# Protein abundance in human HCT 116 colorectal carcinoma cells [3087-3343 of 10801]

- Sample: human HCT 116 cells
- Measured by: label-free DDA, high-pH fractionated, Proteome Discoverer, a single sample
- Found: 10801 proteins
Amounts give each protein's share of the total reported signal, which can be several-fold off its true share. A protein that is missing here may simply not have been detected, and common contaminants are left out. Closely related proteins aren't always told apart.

TEX264 (Testis-expressed protein 264) [Q9Y6I9]: 39 ppm; RNF31 (E3 ubiquitin-protein ligase RNF31) [Q96EP0]: 39 ppm; CHPF (Chondroitin sulfate synthase 2) [Q8IZ52]: 39 ppm; EPB41 (Protein 4.1) [P11171]: 39 ppm; MCCC1 (Methylcrotonoyl-CoA carboxylase subunit alpha, mitochondrial) [Q96RQ3]: 39 ppm; NRBP1 (Nuclear receptor-binding protein) [Q9UHY1]: 39 ppm; TTK (Dual specificity protein kinase TTK) [P33981]: 39 ppm; LRCH3 (DISP complex protein LRCH3) [Q96II8]: 39 ppm; MRPL27 (Large ribosomal subunit protein bL27m) [Q9P0M9]: 39 ppm; DUSP4 (Dual specificity protein phosphatase 4) [Q13115]: 39 ppm; SMAD4 (Mothers against decapentaplegic homolog 4) [Q13485]: 39 ppm; TOE1 (Target of EGR1 protein 1) [Q96GM8]: 39 ppm; GLB1 (Beta-galactosidase) [P16278]: 39 ppm; NTPCR (Cancer-related nucleoside-triphosphatase) [Q9BSD7]: 39 ppm; SLC35B2 (Adenosine 3'-phospho 5'-phosphosulfate transporter 1) [Q8TB61]: 39 ppm; L2HGDH (L-2-hydroxyglutarate dehydrogenase, mitochondrial) [Q9H9P8]: 39 ppm; INPPL1 (Phosphatidylinositol 3,4,5-trisphosphate 5-phosphatase 2) [O15357]: 39 ppm; POLE3 (DNA polymerase epsilon subunit 3) [Q9NRF9]: 39 ppm; ARL6IP4 (ADP-ribosylation factor-like protein 6-interacting protein 4) [Q66PJ3]: 39 ppm; STX12 (Syntaxin-12) [Q86Y82]: 39 ppm; IGF2BP1 (Insulin-like growth factor 2 mRNA-binding protein 1) [Q9NZI8]: 39 ppm; LYN (Tyrosine-protein kinase Lyn) [P07948]: 39 ppm; GTF3C3 (General transcription factor 3C polypeptide 3) [Q9Y5Q9]: 39 ppm; MECP2 (Methyl-CpG-binding protein 2) [P51608]: 39 ppm; FHIT (Bis(5'-adenosyl)-triphosphatase) [P49789]: 39 ppm; STXBP3 (Syntaxin-binding protein 3) [O00186]: 39 ppm; MED14 (Mediator of RNA polymerase II transcription subunit 14) [O60244]: 39 ppm; EIPR1 (EARP and GARP complex-interacting protein 1) [Q53HC9]: 39 ppm.
CPNE7 (Copine-7) [Q9UBL6]: 39 ppm; RIOK1 (Serine/threonine-protein kinase RIO1) [Q9BRS2]: 39 ppm; ERAL1 (GTPase Era, mitochondrial) [O75616]: 39 ppm; MARCKS (Myristoylated alanine-rich C-kinase substrate) [P29966]: 39 ppm; UNC119B (Protein unc-119 homolog B) [A6NIH7]: 39 ppm; RNASEH2A (Ribonuclease H2 subunit A) [O75792]: 39 ppm; ZC3H7B (Zinc finger CCCH domain-containing protein 7B) [Q9UGR2]: 39 ppm; SAP130 (Histone deacetylase complex subunit SAP130) [Q9H0E3]: 38 ppm; DDX19A (ATP-dependent RNA helicase DDX19A) [Q9NUU7]: 38 ppm; SKIC2 (Superkiller complex protein 2) [Q15477]: 38 ppm; TBC1D5 (TBC1 domain family member 5) [Q92609]: 38 ppm; GID8 (Glucose-induced degradation protein 8 homolog) [Q9NWU2]: 38 ppm; SBNO1 (Protein strawberry notch homolog 1) [A3KN83]: 38 ppm; RCOR1 (REST corepressor 1) [Q9UKL0]: 38 ppm; GRK2 (Beta-adrenergic receptor kinase 1) [P25098]: 38 ppm; RPS19BP1 (Active regulator of SIRT1) [Q86WX3]: 38 ppm; NVL (Nuclear valosin-containing protein-like) [O15381]: 38 ppm; GCC1 (GRIP and coiled-coil domain-containing protein 1) [Q96CN9]: 38 ppm; RSU1 (Ras suppressor protein 1) [Q15404]: 38 ppm; PREPL (Prolyl endopeptidase-like) [Q4J6C6]: 38 ppm; MRPS12 (Small ribosomal subunit protein uS12m) [O15235]: 38 ppm; MTMR1 (Phosphatidylinositol-3-phosphate phosphatase MTMR1) [Q13613]: 38 ppm; SMARCD1 (SWI/SNF-related matrix-associated actin-dependent regulator of chromatin subfamily D member 1) [Q96GM5]: 38 ppm; NISCH (Nischarin) [Q9Y2I1]: 38 ppm; ANAPC5 (Anaphase-promoting complex subunit 5) [Q9UJX4]: 38 ppm; PFDN4 (Prefoldin subunit 4) [Q9NQP4]: 38 ppm; UNG (Uracil-DNA glycosylase) [P13051]: 38 ppm; FBXO30 (F-box only protein 30) [Q8TB52]: 38 ppm.
VPS16 (Vacuolar protein sorting-associated protein 16 homolog) [Q9H269]: 38 ppm; CHMP2B (Charged multivesicular body protein 2b) [Q9UQN3]: 38 ppm; COL6A3 (Collagen alpha-3(VI) chain) [P12111]: 38 ppm; GTF2E2 (Transcription initiation factor IIE subunit beta) [P29084]: 38 ppm; PPP1R18 (Phostensin) [Q6NYC8]: 38 ppm; TTC19 (Tetratricopeptide repeat protein 19, mitochondrial) [Q6DKK2]: 38 ppm; XIAP (E3 ubiquitin-protein ligase XIAP) [P98170]: 38 ppm; ATP6V0D1 (V-type proton ATPase subunit d 1) [P61421]: 38 ppm; AUH (Methylglutaconyl-CoA hydratase, mitochondrial) [Q13825]: 38 ppm; MTX2 (Metaxin-2) [O75431]: 38 ppm; CDK5RAP1 (Mitochondrial tRNA methylthiotransferase CDK5RAP1) [Q96SZ6]: 38 ppm; SIPA1 (Signal-induced proliferation-associated protein 1) [Q96FS4]: 38 ppm; ENDOG (Endonuclease G, mitochondrial) [Q14249]: 38 ppm; SEC61B (Protein transport protein Sec61 subunit beta) [P60468]: 38 ppm; CBX1 (Chromobox protein homolog 1) [P83916]: 38 ppm; NDUFB5 (NADH dehydrogenase [ubiquinone] 1 beta subcomplex subunit 5, mitochondrial) [O43674]: 38 ppm; BCAS3 (BCAS3 microtubule associated cell migration factor) [Q9H6U6]: 38 ppm; PHF5A (PHD finger-like domain-containing protein 5A) [Q7RTV0]: 38 ppm; GSDMD (Gasdermin-D) [P57764]: 38 ppm; CMSS1 (Protein CMSS1) [Q9BQ75]: 38 ppm; VPS37B (Vacuolar protein sorting-associated protein 37B) [Q9H9H4]: 38 ppm; CRACD (Capping protein-inhibiting regulator of actin dynamics) [Q6ZU35]: 38 ppm; AKAP11 (A-kinase anchor protein 11) [Q9UKA4]: 38 ppm; NADK2 (NAD kinase 2, mitochondrial) [Q4G0N4]: 38 ppm; ERGIC1 (Endoplasmic reticulum-Golgi intermediate compartment protein 1) [Q969X5]: 38 ppm; PHAX (Phosphorylated adapter RNA export protein) [Q9H814]: 38 ppm; MAP3K20 (Mitogen-activated protein kinase kinase kinase 20) [Q9NYL2]: 38 ppm; ACAP2 (Arf-GAP with coiled-coil, ANK repeat and PH domain-containing protein 2) [Q15057]: 37 ppm.
POMP (Proteasome maturation protein) [Q9Y244]: 37 ppm; PIK3CA (Phosphatidylinositol 4,5-bisphosphate 3-kinase catalytic subunit alpha isoform) [P42336]: 37 ppm; FDFT1 (Squalene synthase) [P37268]: 37 ppm; ATP2B4 (Plasma membrane calcium-transporting ATPase 4) [P23634]: 37 ppm; GLYR1 (Cytokine-like nuclear factor N-PAC) [Q49A26]: 37 ppm; SIRT1 (NAD-dependent protein deacetylase sirtuin-1) [Q96EB6]: 37 ppm; BRD1 (Bromodomain-containing protein 1) [O95696]: 37 ppm; TDRD7 (Tudor domain-containing protein 7) [Q8NHU6]: 37 ppm; GPX8 (Probable glutathione peroxidase 8) [Q8TED1]: 37 ppm; ARHGEF10 (Rho guanine nucleotide exchange factor 10) [O15013]: 37 ppm; AHCYL1 (S-adenosylhomocysteine hydrolase-like protein 1) [O43865]: 37 ppm; MRPL57 (Large ribosomal subunit protein mL63) [Q9BQC6]: 37 ppm; NCSTN (Nicastrin) [Q92542]: 37 ppm; PIN4 (Peptidyl-prolyl cis-trans isomerase NIMA-interacting 4) [Q9Y237]: 37 ppm; TRAF2 (TNF receptor-associated factor 2) [Q12933]: 37 ppm; GRN (Progranulin) [P28799]: 37 ppm; PRPF38A (Pre-mRNA-splicing factor 38A) [Q8NAV1]: 37 ppm; DDX55 (ATP-dependent RNA helicase DDX55) [Q8NHQ9]: 37 ppm; SRCAP (Helicase SRCAP) [Q6ZRS2]: 37 ppm; UBR3 (E3 ubiquitin-protein ligase UBR3) [Q6ZT12]: 37 ppm; TRIM32 (E3 ubiquitin-protein ligase TRIM32) [Q13049]: 37 ppm; RAB9A (Ras-related protein Rab-9A) [P51151]: 37 ppm; CD9 (CD9 antigen) [P21926]: 37 ppm; CEMIP2 (Cell surface hyaluronidase CEMIP2) [Q9UHN6]: 37 ppm; ECSIT (Evolutionarily conserved signaling intermediate in Toll pathway, mitochondrial) [Q9BQ95]: 37 ppm; KRI1 (Protein KRI1 homolog) [Q8N9T8]: 37 ppm; ALDH4A1 (Delta-1-pyrroline-5-carboxylate dehydrogenase, mitochondrial) [P30038]: 37 ppm; CKAP2 (Cytoskeleton-associated protein 2) [Q8WWK9]: 37 ppm.
ARRDC1 (Arrestin domain-containing protein 1) [Q8N5I2]: 37 ppm; GATB (Glutamyl-tRNA(Gln) amidotransferase subunit B, mitochondrial) [O75879]: 37 ppm; RSPRY1 (RING finger and SPRY domain-containing protein 1) [Q96DX4]: 37 ppm; TRIM27 (Zinc finger protein RFP) [P14373]: 37 ppm; FBXO11 (F-box only protein 11) [Q86XK2]: 37 ppm; SLC25A32 (Solute carrier family 25 member 32) [Q9H2D1]: 37 ppm; DPY30 (Protein dpy-30 homolog) [Q9C005]: 37 ppm; IQGAP2 (Ras GTPase-activating-like protein IQGAP2) [Q13576]: 37 ppm; HIP1 (Huntingtin-interacting protein 1) [O00291]: 37 ppm; MGST1 (Microsomal glutathione S-transferase 1) [P10620]: 37 ppm; TSEN54 (tRNA-splicing endonuclease subunit Sen54) [Q7Z6J9]: 37 ppm; NDUFA8 (NADH dehydrogenase [ubiquinone] 1 alpha subcomplex subunit 8) [P51970]: 37 ppm; TSC2 (Tuberin) [P49815]: 37 ppm; PTER (N-acetyltaurine hydrolase) [Q96BW5]: 37 ppm; SNX4 (Sorting nexin-4) [O95219]: 37 ppm; SDC1 (Syndecan-1) [P18827]: 37 ppm; PAPSS2 (Bifunctional 3'-phosphoadenosine 5'-phosphosulfate synthase 2) [O95340]: 37 ppm; TLK2 (Serine/threonine-protein kinase tousled-like 2) [Q86UE8]: 37 ppm; LRRC8B (Volume-regulated anion channel subunit LRRC8B) [Q6P9F7]: 37 ppm; CDK5 (Cyclin-dependent kinase 5) [Q00535]: 37 ppm; GNG12 (Guanine nucleotide-binding protein G(I)/G(S)/G(O) subunit gamma-12) [Q9UBI6]: 37 ppm; CNOT4 (CCR4-NOT transcription complex subunit 4) [O95628]: 37 ppm; RHOC (Rho-related GTP-binding protein RhoC) [P08134]: 37 ppm; NDUFS4 (NADH dehydrogenase [ubiquinone] iron-sulfur protein 4, mitochondrial) [O43181]: 37 ppm; TBC1D23 (TBC1 domain family member 23) [Q9NUY8]: 37 ppm; TRIM26 (Tripartite motif-containing protein 26) [Q12899]: 37 ppm; CRTAP (Cartilage-associated protein) [O75718]: 37 ppm; NSUN6 (tRNA (cytosine(72)-C(5))-methyltransferase NSUN6) [Q8TEA1]: 37 ppm.
CDC23 (Cell division cycle protein 23 homolog) [Q9UJX2]: 36 ppm; H1-2 (Histone H1.2) [P16403]: 36 ppm; NUBP2 (Cytosolic Fe-S cluster assembly factor NUBP2) [Q9Y5Y2]: 36 ppm; NCDN (Neurochondrin) [Q9UBB6]: 36 ppm; HINT2 (Adenosine 5'-monophosphoramidase HINT2) [Q9BX68]: 36 ppm; HEBP1 (Heme-binding protein 1) [Q9NRV9]: 36 ppm; TRABD (TraB domain-containing protein) [Q9H4I3]: 36 ppm; ALDH6A1 (Methylmalonate-semialdehyde/malonate-semialdehyde dehydrogenase [acylating], mitochondrial) [Q02252]: 36 ppm; CDC16 (Cell division cycle protein 16 homolog) [Q13042]: 36 ppm; ZC3H7A (Zinc finger CCCH domain-containing protein 7A) [Q8IWR0]: 36 ppm; YJU2 (Splicing factor YJU2) [Q9BW85]: 36 ppm; PM20D2 (Xaa-Arg dipeptidase) [Q8IYS1]: 36 ppm; NDUFB3 (NADH dehydrogenase [ubiquinone] 1 beta subcomplex subunit 3) [O43676]: 36 ppm; FLOT1 (Flotillin-1) [O75955]: 36 ppm; AGTRAP (Type-1 angiotensin II receptor-associated protein) [Q6RW13]: 36 ppm; SF3B4 (Splicing factor 3B subunit 4) [Q15427]: 36 ppm; GALNT7 (N-acetylgalactosaminyltransferase 7) [Q86SF2]: 36 ppm; PVR (Poliovirus receptor) [P15151]: 36 ppm; CLSPN (Claspin) [Q9HAW4]: 36 ppm; SPTBN2 (Spectrin beta chain, non-erythrocytic 2) [O15020]: 36 ppm; PREB (Guanine nucleotide-exchange factor SEC12) [Q9HCU5]: 36 ppm; BUD31 (Protein BUD31 homolog) [P41223]: 36 ppm; VPS36 (Vacuolar protein-sorting-associated protein 36) [Q86VN1]: 36 ppm; DPH5 (Diphthine methyl ester synthase) [Q9H2P9]: 36 ppm; STIM1 (Stromal interaction molecule 1) [Q13586]: 36 ppm; ERI3 (ERI1 exoribonuclease 3) [O43414]: 36 ppm; ABLIM1 (Actin-binding LIM protein 1) [O14639]: 36 ppm; TMEM30A (Cell cycle control protein 50A) [Q9NV96]: 36 ppm.
GSK3B (Glycogen synthase kinase-3 beta) [P49841]: 36 ppm; MARS2 (Methionine--tRNA ligase, mitochondrial) [Q96GW9]: 36 ppm; CCDC25 (Coiled-coil domain-containing protein 25) [Q86WR0]: 36 ppm; PROCR (Endothelial protein C receptor) [Q9UNN8]: 36 ppm; WDR89 (WD repeat-containing protein 89) [Q96FK6]: 36 ppm; WASHC5 (WASH complex subunit 5) [Q12768]: 36 ppm; RAB10 (Ras-related protein Rab-10) [P61026]: 36 ppm; COG3 (Conserved oligomeric Golgi complex subunit 3) [Q96JB2]: 36 ppm; PPP4C (Serine/threonine-protein phosphatase 4 catalytic subunit) [P60510]: 36 ppm; PBXIP1 (Pre-B-cell leukemia transcription factor-interacting protein 1) [Q96AQ6]: 36 ppm; CARS2 (Probable cysteine--tRNA ligase, mitochondrial) [Q9HA77]: 36 ppm; SCAMP2 (Secretory carrier-associated membrane protein 2) [O15127]: 36 ppm; MACROD1 (ADP-ribose glycohydrolase MACROD1) [Q9BQ69]: 36 ppm; GNB1L (Guanine nucleotide-binding protein subunit beta-like protein 1) [Q9BYB4]: 36 ppm; SLC25A11 (Mitochondrial 2-oxoglutarate/malate carrier protein) [Q02978]: 36 ppm; NAGK (N-acetyl-D-glucosamine kinase) [Q9UJ70]: 36 ppm; BCKDHA (2-oxoisovalerate dehydrogenase subunit alpha, mitochondrial) [P12694]: 36 ppm; SPTY2D1 (Protein SPT2 homolog) [Q68D10]: 36 ppm; SMC6 (Structural maintenance of chromosomes protein 6) [Q96SB8]: 36 ppm; RALA (Ras-related protein Ral-A) [P11233]: 36 ppm; MAZ (Myc-associated zinc finger protein) [P56270]: 36 ppm; NENF (Neudesin) [Q9UMX5]: 36 ppm; IREB2 (Iron-responsive element-binding protein 2) [P48200]: 36 ppm; LRRC8E (Volume-regulated anion channel subunit LRRC8E) [Q6NSJ5]: 36 ppm; CTPS2 (CTP synthase 2) [Q9NRF8]: 36 ppm; OVCA2 (Esterase OVCA2) [Q8WZ82]: 36 ppm; NDUFS7 (NADH dehydrogenase [ubiquinone] iron-sulfur protein 7, mitochondrial) [O75251]: 36 ppm; MTR (Methionine synthase) [Q99707]: 36 ppm.
MED27 (Mediator of RNA polymerase II transcription subunit 27) [Q6P2C8]: 36 ppm; RSL24D1 (Probable ribosome biogenesis protein RLP24) [Q9UHA3]: 36 ppm; OSBPL9 (Oxysterol-binding protein-related protein 9) [Q96SU4]: 36 ppm; RAB23 (Ras-related protein Rab-23) [Q9ULC3]: 36 ppm; KNOP1 (Lysine-rich nucleolar protein 1) [Q1ED39]: 35 ppm; AMFR (E3 ubiquitin-protein ligase AMFR) [Q9UKV5]: 35 ppm; PIK3C3 (Phosphatidylinositol 3-kinase catalytic subunit type 3) [Q8NEB9]: 35 ppm; WIZ (Protein Wiz) [O95785]: 35 ppm; DGLUCY (D-glutamate cyclase, mitochondrial) [Q7Z3D6]: 35 ppm; ARHGEF18 (Rho guanine nucleotide exchange factor 18) [Q6ZSZ5]: 35 ppm; MORC2 (ATPase MORC2) [Q9Y6X9]: 35 ppm; TOMM5 (Mitochondrial import receptor subunit TOM5 homolog) [Q8N4H5]: 35 ppm; SAMD1 (Sterile alpha motif domain-containing protein 1) [Q6SPF0]: 35 ppm; ACTR8 (Actin-related protein 8) [Q9H981]: 35 ppm; PDLIM2 (PDZ and LIM domain protein 2) [Q96JY6]: 35 ppm; SNX17 (Sorting nexin-17) [Q15036]: 35 ppm; KDSR (3-ketodihydrosphingosine reductase) [Q06136]: 35 ppm; PPIE (Peptidyl-prolyl cis-trans isomerase E) [Q9UNP9]: 35 ppm; MAEA (E3 ubiquitin-protein transferase MAEA) [Q7L5Y9]: 35 ppm; COX20 (Cytochrome c oxidase assembly protein COX20, mitochondrial) [Q5RI15]: 35 ppm; BRD4 (Bromodomain-containing protein 4) [O60885]: 35 ppm; EED (Polycomb protein EED) [O75530]: 35 ppm; VPS11 (Vacuolar protein sorting-associated protein 11 homolog) [Q9H270]: 35 ppm; RABGEF1 (Rab5 GDP/GTP exchange factor) [Q9UJ41]: 35 ppm; RANBP6 (Ran-binding protein 6) [O60518]: 35 ppm; GTF2E1 (General transcription factor IIE subunit 1) [P29083]: 35 ppm; STIM2 (Stromal interaction molecule 2) [Q9P246]: 35 ppm; TST (Thiosulfate sulfurtransferase) [Q16762]: 35 ppm.
TRIM24 (Transcription intermediary factor 1-alpha) [O15164]: 35 ppm; UBA5 (Ubiquitin-like modifier-activating enzyme 5) [Q9GZZ9]: 35 ppm; MGAT4B (Alpha-1,3-mannosyl-glycoprotein 4-beta-N-acetylglucosaminyltransferase B) [Q9UQ53]: 35 ppm; DTD1 (D-aminoacyl-tRNA deacylase 1) [Q8TEA8]: 35 ppm; PPP1R14B (Protein phosphatase 1 regulatory subunit 14B) [Q96C90]: 35 ppm; INTS7 (Integrator complex subunit 7) [Q9NVH2]: 35 ppm; NF1 (Neurofibromin) [P21359]: 35 ppm; NAA20 (N-alpha-acetyltransferase 20) [P61599]: 35 ppm; PTBP3 (Polypyrimidine tract-binding protein 3) [O95758]: 35 ppm; PRPF38B (Pre-mRNA-splicing factor 38B) [Q5VTL8]: 35 ppm; TOM1L1 (TOM1-like protein 1) [O75674]: 35 ppm; ARFGEF1 (Brefeldin A-inhibited guanine nucleotide-exchange protein 1) [Q9Y6D6]: 35 ppm; DRAP1 (Dr1-associated corepressor) [Q14919]: 35 ppm; NUDT15 (Nucleotide triphosphate diphosphatase NUDT15) [Q9NV35]: 35 ppm; ZNFX1 (NFX1-type zinc finger-containing protein 1) [Q9P2E3]: 35 ppm; RAB1B (Ras-related protein Rab-1B) [Q9H0U4]: 35 ppm; SAAL1 (Protein SAAL1) [Q96ER3]: 35 ppm; NUDCD2 (NudC domain-containing protein 2) [Q8WVJ2]: 35 ppm; RRP36 (Ribosomal RNA processing protein 36 homolog) [Q96EU6]: 35 ppm; TBC1D10B (TBC1 domain family member 10B) [Q4KMP7]: 35 ppm; DNAJC1 (DnaJ homolog subfamily C member 1) [Q96KC8]: 35 ppm; MSH3 (DNA mismatch repair protein Msh3) [P20585]: 35 ppm; ATG5 (Autophagy protein 5) [Q9H1Y0]: 35 ppm; WDR4 (tRNA (guanine-N(7)-)-methyltransferase non-catalytic subunit WDR4) [P57081]: 35 ppm; SHC1 (SHC-transforming protein 1) [P29353]: 35 ppm; ACYP1 (Acylphosphatase-1) [P07311]: 35 ppm; WDR45B (WD repeat domain phosphoinositide-interacting protein 3) [Q5MNZ6]: 35 ppm; PIGT (GPI-anchor transamidase component PIGT) [Q969N2]: 35 ppm.
CDKN2AIP (CDKN2A-interacting protein) [Q9NXV6]: 35 ppm; TRIM11 (E3 ubiquitin-protein ligase TRIM11) [Q96F44]: 35 ppm; MORC3 (MORC family CW-type zinc finger protein 3) [Q14149]: 35 ppm; RPP40 (Ribonuclease P protein subunit p40) [O75818]: 35 ppm; NSUN4 (5-cytosine rRNA methyltransferase NSUN4) [Q96CB9]: 34 ppm.